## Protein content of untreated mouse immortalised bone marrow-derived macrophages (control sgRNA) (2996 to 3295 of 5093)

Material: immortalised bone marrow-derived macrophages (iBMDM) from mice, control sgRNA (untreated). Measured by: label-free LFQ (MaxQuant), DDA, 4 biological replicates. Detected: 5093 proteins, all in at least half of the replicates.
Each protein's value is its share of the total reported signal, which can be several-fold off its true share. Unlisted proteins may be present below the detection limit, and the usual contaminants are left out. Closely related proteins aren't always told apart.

Succinate dehydrogenase assembly factor 2, mitochondrial (Sdhaf2): 43 ppm; Protein phosphatase methylesterase 1 (Ppme1): 43 ppm; Cytochrome P450 20A1 (Cyp20a1): 43 ppm; ATP-binding cassette sub-family F member 3 (Abcf3): 43 ppm; Cyclic AMP-dependent transcription factor ATF-1 (Atf1): 43 ppm, seen in 3 of 4; Replication factor C subunit 2 (Rfc2): 43 ppm; 5'-deoxynucleotidase HDDC2 (Hddc2): 43 ppm; Alpha-tocopherol transfer protein-like (Ttpal): 43 ppm; Exportin-7 (Xpo7): 43 ppm; Maternal embryonic leucine zipper kinase (Melk): 43 ppm; 2-oxoisovalerate dehydrogenase subunit alpha, mitochondrial (Bckdha): 43 ppm; DNA-directed RNA polymerase II subunit GRINL1A (Polr2m): 43 ppm; Zyxin (Zyx): 43 ppm; Large ribosomal subunit protein mL62 (Mrpl58): 43 ppm; Sorting nexin-18 (Snx18): 43 ppm; Cyclin-dependent kinase 12 (Cdk12): 43 ppm; Elongator complex protein 4 (Elp4): 43 ppm; CDK2-associated and cullin domain-containing protein 1 (Cacul1): 43 ppm.
Armadillo repeat-containing protein 8 (Armc8): 43 ppm; Cell division cycle protein 16 homolog (Cdc16): 43 ppm; Huntingtin (Htt): 43 ppm; Protein polybromo-1 (Pbrm1): 43 ppm; Ubiquitin-like protein NEDD8 (Nedd8): 43 ppm; Zinc finger and BTB domain-containing protein 7A (Zbtb7a): 43 ppm; CTP synthase 2 (Ctps2): 43 ppm; Biorientation of chromosomes in cell division protein 1-like 1 (Bod1l): 43 ppm; tRNA (guanine(26)-N(2))-dimethyltransferase (Trmt1): 43 ppm; KIF-binding protein (Kifbp): 42 ppm; Dimethyladenosine transferase 1, mitochondrial (Tfb1m): 42 ppm; Aprataxin (Aptx): 42 ppm; CDK5 regulatory subunit-associated protein 3 (Cdk5rap3): 42 ppm; Aftiphilin (Aftph): 42 ppm; DNA polymerase epsilon catalytic subunit A (Pole): 42 ppm; General transcription factor 3C polypeptide 1 (Gtf3c1): 42 ppm; G patch domain-containing protein 8 (Gpatch8): 42 ppm; ATP-binding cassette sub-family D member 1 (Abcd1): 42 ppm.
ATPase MORC2A (Morc2a): 42 ppm; Dolichyldiphosphatase 1 (Dolpp1): 42 ppm; Condensin-2 complex subunit G2 (Ncapg2): 42 ppm; Zinc finger protein 800 (Znf800): 42 ppm; Probable ATP-dependent RNA helicase DDX52 (Ddx52): 42 ppm; tRNA (cytosine(38)-C(5))-methyltransferase (Trdmt1): 42 ppm; Lysophosphatidylcholine acyltransferase 1 (Lpcat1): 42 ppm; Myotubularin-related protein 5 (Sbf1): 42 ppm; Transformer-2 protein homolog alpha (Tra2a): 42 ppm; Fatty acid CoA ligase Acsl3 (Acsl3): 42 ppm; Cytoplasmic tRNA 2-thiolation protein 2 (Ctu2): 42 ppm; Carboxypeptidase D (Cpd): 42 ppm; Lysosomal phospholipase A and acyltransferase (Pla2g15): 42 ppm, seen in 3 of 4; Pachytene checkpoint protein 2 homolog (Trip13): 42 ppm; MICOS complex subunit Mic27 (Apool): 42 ppm; Apoptosis-stimulating of p53 protein 1 (Ppp1r13b): 42 ppm; Pterin-4-alpha-carbinolamine dehydratase 2 (Pcbd2): 42 ppm; PTB-containing, cubilin and LRP1-interacting protein (Pid1): 42 ppm.
von Willebrand factor A domain-containing protein 8 (Vwa8): 42 ppm; Protein IWS1 homolog (Iws1): 42 ppm; Protein GPR107 (Gpr107): 42 ppm; Protein-glucosylgalactosylhydroxylysine glucosidase (Pgghg): 42 ppm; Heparan sulfate 2-O-sulfotransferase 1 (Hs2st1): 41 ppm; Serine/threonine-protein phosphatase 6 regulatory ankyrin repeat subunit A (Ankrd28): 41 ppm; Cleavage and polyadenylation specificity factor subunit 7 (Cpsf7): 41 ppm; Tudor-interacting repair regulator protein (Nudt16l1): 41 ppm; 3-beta-hydroxysteroid-Delta(8),Delta(7)-isomerase (Ebp): 41 ppm; Signal recognition particle receptor subunit beta (Srprb): 41 ppm; NADH dehydrogenase [ubiquinone] iron-sulfur protein 6, mitochondrial (Ndufs6): 41 ppm; Protein O-glucosyltransferase 1 (Poglut1): 41 ppm; Alpha-1,3/1,6-mannosyltransferase ALG2 (Alg2): 41 ppm; Magnesium-dependent phosphatase 1 (Mdp1): 41 ppm; Galactose mutarotase (Galm): 41 ppm; Tubulin gamma-1 chain (Tubg1/Tubg2): 41 ppm; Protein mono-ADP-ribosyltransferase PARP14 (Parp14): 41 ppm; Laminin subunit gamma-1 (Lamc1): 41 ppm.
Oxaloacetate tautomerase FAHD1, mitochondrial (Fahd1): 41 ppm; Leucine-rich repeat and calponin homology domain-containing protein 1 (Lrch1): 41 ppm; Ubiquitin-conjugating enzyme E2 S (Ube2s): 41 ppm; Pogo transposable element with ZNF domain (Pogz): 41 ppm; Iron-sulfur cluster assembly enzyme ISCU (Iscu): 41 ppm; Large ribosomal subunit protein uL16m (Mrpl16): 41 ppm; DNA-directed RNA polymerase III subunit RPC6 (Polr3f): 41 ppm; Dihydrolipoyllysine-residue acetyltransferase component of pyruvate dehydrogenase complex, mitochondrial (Dlat): 41 ppm; Mannosyl-oligosaccharide 1,2-alpha-mannosidase IB (Man1a2): 41 ppm; Mediator of DNA damage checkpoint protein 1 (Mdc1): 41 ppm; Protein O-glucosyltransferase 2 (Poglut2): 41 ppm; E3 ubiquitin-protein ligase RNF126 (Rnf126): 41 ppm; Aldo-keto reductase family 1 member C13 (Akr1c13): 41 ppm; Exosome complex component RRP4 (Exosc2): 41 ppm; N(6)-adenosine-methyltransferase catalytic subunit METTL3 (Mettl3): 41 ppm; Flt3-interacting zinc finger protein 1 (Fiz1): 41 ppm; Microtubule cross-linking factor 2 (Mtcl2): 41 ppm; Diphosphomevalonate decarboxylase (Mvd): 41 ppm.
SWI/SNF-related matrix-associated actin-dependent regulator of chromatin subfamily A containing DEAD/H box 1 (Smarcad1): 40 ppm; Proteasome assembly chaperone 3 (Psmg3): 40 ppm; CD48 antigen (Cd48): 40 ppm; PH-interacting protein (Phip): 40 ppm; Protein diaphanous homolog 3 (Diaph3): 40 ppm; Cyclin-dependent kinase 5 (Cdk5): 40 ppm; Immunoglobulin superfamily member 6 (Igsf6): 40 ppm; Zinc finger C3HC-type protein 1 (Zc3hc1): 40 ppm; Uridine diphosphate glucose pyrophosphatase NUDT14 (Nudt14): 40 ppm; Microfibrillar-associated protein 1B (Mfap1b/Mfap1a): 40 ppm; Cytosolic 5'-nucleotidase 3A (Nt5c3a): 40 ppm; Protein FAM3C (Fam3c): 40 ppm; RNA polymerase II elongation factor ELL (Ell): 40 ppm; Inner nuclear membrane protein Man1 (Lemd3): 40 ppm; Paired immunoglobulin-like type 2 receptor alpha (Pilra): 40 ppm; Nipped-B-like protein (Nipbl): 40 ppm; Putative helicase MOV-10 (Mov10): 40 ppm; Arachidonate 5-lipoxygenase-activating protein (Alox5ap): 40 ppm.
TLE family member 5 (Tle5): 40 ppm; LYR motif-containing protein 4 (Lyrm4): 40 ppm; Haloacid dehalogenase-like hydrolase domain-containing protein 2 (Hdhd2): 40 ppm; tRNA (guanine(6)-N(2))-methyltransferase THUMP3 (Thumpd3): 40 ppm; 28 kDa heat- and acid-stable phosphoprotein (Pdap1): 40 ppm; Succinate--CoA ligase [ADP-forming] subunit beta, mitochondrial (Sucla2): 40 ppm; tRNA-splicing endonuclease subunit Sen34 (Tsen34): 40 ppm; NEDD8-conjugating enzyme Ubc12 (Ube2m): 40 ppm; Ras and Rab interactor 3 (Rin3): 40 ppm; Nucleoside diphosphate kinase homolog 7 (Nme7): 40 ppm; Origin recognition complex subunit 4 (Orc4): 40 ppm; Phosphatidylinositol 4-kinase alpha (Pi4ka): 40 ppm; Muskelin (Mkln1): 40 ppm; Antigen peptide transporter 2 (Tap2): 40 ppm; Serine/threonine-protein phosphatase 4 regulatory subunit 1 (Ppp4r1): 40 ppm; Required for excision 1-B domain-containing protein (Rex1bd): 40 ppm, seen in 3 of 4; Protein argonaute-2 (Ago2): 39 ppm; Zinc transporter ZIP6 (Slc39a6): 39 ppm.
Microtubule-associated protein 1 light chain 3 beta (Map1lc3b/Map1lc3a): 39 ppm; WW domain-binding protein 4 (Wbp4): 39 ppm; Ectonucleoside triphosphate diphosphohydrolase 6 (Entpd6): 39 ppm; Non-structural maintenance of chromosomes element 1 homolog (Nsmce1): 39 ppm; Large ribosomal subunit protein uL23m (Mrpl23): 39 ppm, seen in 2 of 4; Mitotic checkpoint serine/threonine-protein kinase BUB1 (Bub1): 39 ppm; Melanoma inhibitory activity protein 2 (Mia2): 39 ppm; Kinesin-like protein KIF23 (Kif23): 39 ppm; 5'-3' exonuclease PLD3 (Pld3): 39 ppm; Bifunctional arginine demethylase and lysyl-hydroxylase JMJD6 (Jmjd6): 39 ppm; Negative elongation factor B (Nelfb): 39 ppm; DNA-directed RNA polymerases I and III subunit RPAC2 (Polr1d): 39 ppm; G patch domain-containing protein 1 (Gpatch1): 39 ppm; BRISC and BRCA1-A complex member 1 (Babam1): 39 ppm, seen in 3 of 4; AP-3 complex subunit delta-1 (Ap3d1): 39 ppm; ATP-dependent RNA helicase DDX55 (Ddx55): 39 ppm; Negative elongation factor D (Nelfcd): 39 ppm; Transmembrane protein 11, mitochondrial (Tmem11): 39 ppm.
Centrosomal protein of 55 kDa (Cep55): 39 ppm; Proline-serine-threonine phosphatase-interacting protein 2 (Pstpip2): 39 ppm; Dynein axonemal assembly factor 5 (Dnaaf5): 39 ppm; Anillin (Anln): 39 ppm; Transcription initiation factor TFIID subunit 5 (Taf5): 39 ppm; Septin-10 (Septin10): 39 ppm; Macrophage-expressed gene 1 protein (Mpeg1): 39 ppm; NFX1-type zinc finger-containing protein 1 (Znfx1): 39 ppm; Large ribosomal subunit protein bL19m (Mrpl19): 39 ppm; C-type lectin domain family 7 member A (Clec7a): 39 ppm; Helicase ARIP4 (Rad54l2): 39 ppm; Nucleolar pre-ribosomal-associated protein 1 (Urb1): 39 ppm; SNW domain-containing protein 1 (Snw1): 39 ppm; Serine/threonine-protein phosphatase 2A 56 kDa regulatory subunit epsilon isoform (Ppp2r5e): 39 ppm; MAP kinase-activated protein kinase 3 (Mapkapk3): 39 ppm; Biogenesis of lysosome-related organelles complex 1 subunit 5 (Bloc1s5): 39 ppm; Dedicator of cytokinesis protein 7 (Dock7): 39 ppm; RanBP-type and C3HC4-type zinc finger-containing protein 1 (Rbck1): 39 ppm.
Ras-related protein Rab-24 (Rab24): 39 ppm; Pyridoxal-dependent decarboxylase domain-containing protein 1 (Pdxdc1): 39 ppm; RNA-binding protein FXR2 (Fxr2): 39 ppm; Rab GTPase-activating protein 1 (Rabgap1): 39 ppm; Nucleolar protein 10 (Nol10): 39 ppm; Filamin-B (Flnb): 39 ppm; Amyloid beta A4 precursor protein-binding family B member 1-interacting protein (Apbb1ip): 39 ppm; LIM domain-containing protein 2 (Limd2): 39 ppm, seen in 3 of 4; Tyrosine-protein kinase HCK (Hck): 39 ppm; Telomerase RNA component interacting RNase (Trir): 39 ppm; N-alpha-acetyltransferase 16, NatA auxiliary subunit (Naa16): 39 ppm; RNA-binding protein Musashi homolog 2 (Msi2): 38 ppm; HEAT repeat-containing protein 3 (Heatr3): 38 ppm; Normal mucosa of esophagus-specific gene 1 protein (Nmes1): 38 ppm; Cytochrome b-c1 complex subunit 9 (Uqcr10): 38 ppm; Pseudouridylate synthase RPUSD4, mitochondrial (Rpusd4): 38 ppm; Zinc finger protein-like 1 (Zfpl1): 38 ppm; Polypeptide N-acetylgalactosaminyltransferase 12 (Galnt12): 38 ppm.
Fibulin-1 (Fbln1): 38 ppm; Oligoribonuclease, mitochondrial (Rexo2): 38 ppm; Guanine nucleotide-exchange factor SEC12 (Preb): 38 ppm; Mitochondrial inner membrane m-AAA protease component AFG3L1 (Afg3l1): 38 ppm; Death-associated protein kinase 3 (Dapk3): 38 ppm; NADH dehydrogenase [ubiquinone] 1 alpha subcomplex subunit 11 (Ndufa11): 38 ppm; NADH dehydrogenase [ubiquinone] 1 beta subcomplex subunit 5, mitochondrial (Ndufb5): 38 ppm; Aspartate--tRNA ligase, mitochondrial (Dars2): 38 ppm; Beta-actin-like protein 2 (Actbl2): 38 ppm; Formin-binding protein 1-like (Fnbp1l): 38 ppm; E3 ubiquitin-protein ligase NEDD4-like (Nedd4l): 38 ppm; Endonuclease domain-containing 1 protein (Endod1): 38 ppm; E3 UFM1-protein ligase 1 (Ufl1): 38 ppm; Lysosomal enzyme trafficking factor (Lyset): 38 ppm; Protein FAM118B (Fam118b): 38 ppm; Pyruvate carboxylase, mitochondrial (Pc): 38 ppm; GA-binding protein subunit beta-1 (Gabpb1): 38 ppm; rRNA-processing protein FCF1 homolog (Fcf1): 38 ppm.
Probable JmjC domain-containing histone demethylation protein 2C (Jmjd1c): 38 ppm; Nucleoporin NUP35 (Nup35): 38 ppm; Urokinase plasminogen activator surface receptor (Plaur): 38 ppm; Glycogen synthase kinase-3 beta (Gsk3b): 38 ppm; WD repeat-containing protein 37 (Wdr37): 38 ppm; Double-stranded RNA-binding protein Staufen homolog 1 (Stau1): 37 ppm; DNA-directed RNA polymerases I, II, and III subunit RPABC3 (Polr2h): 37 ppm; GRIP1-associated protein 1 (Gripap1): 37 ppm; Procollagen-lysine,2-oxoglutarate 5-dioxygenase 1 (Plod1): 37 ppm; Endoplasmic reticulum mannosyl-oligosaccharide 1,2-alpha-mannosidase (Man1b1): 37 ppm; E3 ubiquitin-protein ligase TRIM65 (Trim65): 37 ppm; Nurim (Nrm): 37 ppm; Translation initiation factor eIF2B subunit alpha (Eif2b1): 37 ppm; Ankyrin repeat domain-containing protein 10 (Ankrd10): 37 ppm; DNA-directed RNA polymerase II subunit RPB3 (Polr2c): 37 ppm, seen in 3 of 4; Ribonuclease P protein subunit p30 (Rpp30): 37 ppm; Oxidoreductase NAD-binding domain-containing protein 1 (Oxnad1): 37 ppm; Secernin-2 (Scrn2): 37 ppm.
Nuclear receptor 2C2-associated protein (Nr2c2ap): 37 ppm; Ferroptosis suppressor protein 1 (Aifm2): 37 ppm; Intermembrane lipid transfer protein VPS13A (Vps13a): 37 ppm; Protein disulfide-isomerase A5 (Pdia5): 37 ppm; Exocyst complex component 5 (Exoc5): 37 ppm; Triacylglycerol hydrolase DDHD2 (Ddhd2): 37 ppm; E3 SUMO-protein ligase ZNF451 (Znf451): 37 ppm; XIAP-associated factor 1 (Xaf1): 37 ppm; ATP synthase F(0) complex subunit j, mitochondrial (Atp5mj): 37 ppm; Phosphatidylinositol-3,5-bisphosphate 3-phosphatase MTMR3 (Mtmr3): 37 ppm; Tripartite motif-containing protein 14 (Trim14): 37 ppm; Large ribosomal subunit protein uL24m (Mrpl24): 37 ppm; Protein unc-45 homolog A (Unc45a): 37 ppm, seen in 3 of 4; Pre-mRNA-splicing factor 38B (Prpf38b): 37 ppm; NPC intracellular cholesterol transporter 1 (Npc1): 37 ppm; N-acetyl-D-glucosamine kinase (Nagk): 37 ppm; Zinc finger protein 24 (Znf24): 37 ppm; Histone deacetylase complex subunit SAP130 (Sap130): 37 ppm.
Inhibitor of growth protein 3 (Ing3): 37 ppm; Importin-8 (Ipo8): 37 ppm; Motile sperm domain-containing protein 2 (Mospd2): 37 ppm; Allergin-1 (Milr1): 37 ppm; Neurochondrin (Ncdn): 37 ppm; Cyclin-H (Ccnh): 37 ppm; RNA-binding protein Ro60 (RO60): 37 ppm; Rho GTPase-activating protein 27 (Arhgap27): 37 ppm; Runt-related transcription factor 1 (Runx1): 37 ppm; Xanthine dehydrogenase/oxidase (Xdh): 37 ppm, seen in 3 of 4; Glycogen [starch] synthase, muscle (Gys1): 36 ppm; Golgin subfamily A member 5 (Golga5): 36 ppm; Translation initiation factor eIF2 assembly protein (Cdc123): 36 ppm; Nischarin (Nisch): 36 ppm; CAP-Gly domain-containing linker protein 2 (Clip2): 36 ppm; Nuclear factor of activated T-cells, cytoplasmic 1 (Nfatc1): 36 ppm; Glucocorticoid modulatory element-binding protein 1 (Gmeb1): 36 ppm; Glycoprotein-N-acetylgalactosamine 3-beta-galactosyltransferase 1 (C1galt1): 36 ppm.
RWD domain-containing protein 4 (Rwdd4): 36 ppm; General transcription factor IIH subunit 1 (Gtf2h1): 36 ppm; Rab GDP dissociation inhibitor alpha (Gdi1): 36 ppm; DNA replication complex GINS protein PSF3 (Gins3): 36 ppm; Type II inositol 1,4,5-trisphosphate 5-phosphatase (Inpp5b): 36 ppm; Zinc finger and BTB domain-containing protein 7B (Zbtb7b): 36 ppm; CDP-diacylglycerol--inositol 3-phosphatidyltransferase (Cdipt): 36 ppm; Replication factor C subunit 4 (Rfc4): 36 ppm; Cyclin-L1 (Ccnl1): 36 ppm; COMM domain-containing protein 5 (Commd5): 36 ppm; Protein SCO2 homolog, mitochondrial (Sco2): 36 ppm; TBC1 domain family member 25 (Tbc1d25): 36 ppm; Exosome complex component RRP40 (Exosc3): 36 ppm; U6 snRNA-associated Sm-like protein LSm4 (Lsm4): 36 ppm; FAST kinase domain-containing protein 2, mitochondrial (Fastkd2): 36 ppm; Isocitrate dehydrogenase [NADP] cytoplasmic (Idh1): 36 ppm; Striatin-4 (Strn4): 36 ppm; Ribosome quality control complex subunit NEMF (Nemf): 36 ppm.
Integrator complex subunit 12 (Ints12): 36 ppm; Endoplasmic reticulum metallopeptidase 1 (Ermp1): 36 ppm; Glycylpeptide N-tetradecanoyltransferase 2 (Nmt2): 36 ppm; Conserved oligomeric Golgi complex subunit 2 (Cog2): 36 ppm; Actin-related protein 5 (Actr5): 36 ppm; Serpin B8 (Serpinb8): 36 ppm; DENN domain-containing protein 4C (Dennd4c): 36 ppm; Lipid droplet-associated hydrolase (Ldah): 36 ppm; WASH complex subunit 5 (Washc5): 35 ppm; LEM domain-containing protein 2 (Lemd2): 35 ppm; DNA topoisomerase 3-alpha (Top3a): 35 ppm; Zinc finger CCHC domain-containing protein 8 (Zcchc8): 35 ppm; FXYD domain-containing ion transport regulator 5 (Fxyd5): 35 ppm; 2-oxoglutarate and iron-dependent oxygenase domain-containing protein 3 (Ogfod3): 35 ppm; Replication termination factor 2 (Rtf2): 35 ppm; Nuclear receptor coactivator 3 (Ncoa3): 35 ppm; PHD and RING finger domain-containing protein 1 (Phrf1): 35 ppm; Isochorismatase domain-containing protein 1 (Isoc1): 35 ppm.
Stromal interaction molecule 2 (Stim2): 35 ppm; Histone lysine demethylase PHF8 (Phf8): 35 ppm; Glutamine amidotransferase-like class 1 domain-containing protein 1 (Gatd1): 35 ppm; Tetratricopeptide repeat protein 33 (Ttc33): 35 ppm, seen in 3 of 4; CDGSH iron-sulfur domain-containing protein 2 (Cisd2): 35 ppm; mRNA-capping enzyme (Rngtt): 35 ppm; Forkhead box protein K2 (Foxk2): 35 ppm; Solute carrier family 12 member 4 (Slc12a4): 35 ppm; Transcriptional regulator protein Pur-beta (Purb): 35 ppm; Cyclin-dependent kinase 2-associated protein 2 (Cdk2ap2/Cdk2ap1): 35 ppm; Alpha-soluble NSF attachment protein (Napa): 35 ppm; Proteasome assembly chaperone 1 (Psmg1): 35 ppm.